== Gallus gallus RPL7L1 (Ribosomal protein L7 like 1) [A0A8V0XLL0] ==

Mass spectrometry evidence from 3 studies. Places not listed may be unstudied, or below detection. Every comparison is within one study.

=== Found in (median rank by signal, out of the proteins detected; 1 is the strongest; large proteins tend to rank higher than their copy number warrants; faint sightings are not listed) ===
- DT40 cells; #2100 of 5100 (2 studies, 1600 to 2600)
- midbrain; #2300 of 5800 (1 study)

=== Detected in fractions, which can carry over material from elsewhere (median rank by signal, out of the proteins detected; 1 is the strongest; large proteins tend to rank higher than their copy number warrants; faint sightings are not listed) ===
- DT40 cells, chromatin; #990 of 4200 (1 study)